## mraY (Phospho-N-acetylmuramoyl-pentapeptide-transferase) in Bacteroides thetaiotaomicron

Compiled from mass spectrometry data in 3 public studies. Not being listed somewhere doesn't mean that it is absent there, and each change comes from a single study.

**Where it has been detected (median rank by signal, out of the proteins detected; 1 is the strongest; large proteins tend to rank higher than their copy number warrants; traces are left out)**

- cultured cells  #1500 of 2200 (1 study)

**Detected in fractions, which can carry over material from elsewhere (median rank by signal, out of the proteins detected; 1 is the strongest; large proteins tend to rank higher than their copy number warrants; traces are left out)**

- cultured cells, membranes  #400 of 3200 (1 study)

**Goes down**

- egg-white protein vs glucose as sole carbon source, in Bacteroides thetaiotaomicron VPI-5482 cultures in minimal medium: 2× (n=3)